Vaccinia virus OPG019 (Pro-Viral epidermal growth factor)

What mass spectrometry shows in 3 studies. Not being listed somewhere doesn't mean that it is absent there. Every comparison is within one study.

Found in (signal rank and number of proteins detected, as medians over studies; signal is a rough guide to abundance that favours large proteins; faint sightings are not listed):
  THP-1 macrophages (Homo sapiens with Vaccinia virus) [#2800 of 7200 (1 study)]
  HFFF-TERT fibroblasts (Homo sapiens with Vaccinia virus) [#3600 of 6900 (2 studies, 2100 to 5100)]

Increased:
  vaccinia virus 4 h vs 18 h mock [human HFFF-TERT fibroblasts]: 5.9× (n=3)
  vaccinia virus 6 h vs 18 h mock [human HFFF-TERT fibroblasts]: 6.7× (n=3)
  vaccinia virus 8 h vs 18 h mock [human HFFF-TERT fibroblasts]: 4.7× (n=3)
  vaccinia virus 12 h vs 18 h mock [human HFFF-TERT fibroblasts]: 3.5× (n=3); this study has 3 more such comparisons
  vaccinia virus infection (18 h) vs mock [human HFFF-TERT fibroblasts, cell-surface glycoprotein enrichment]: 7.7× (n=2)
  MVA infection (2 h) vs mock-infected [human HFFF-TERT telomerase-immortalised foreskin fibroblasts]: 5.8× (n=2)
  MVA infection (4 h) vs mock-infected [human HFFF-TERT telomerase-immortalised foreskin fibroblasts]: 2.9× (n=2)
  MVA infection (12 h) vs mock-infected [human HFFF-TERT telomerase-immortalised foreskin fibroblasts]: 1.6× (n=2)
  MVA infection with cytosine arabinoside (18 h) vs mock-infected [human HFFF-TERT telomerase-immortalised foreskin fibroblasts]: 2.5× (n=2)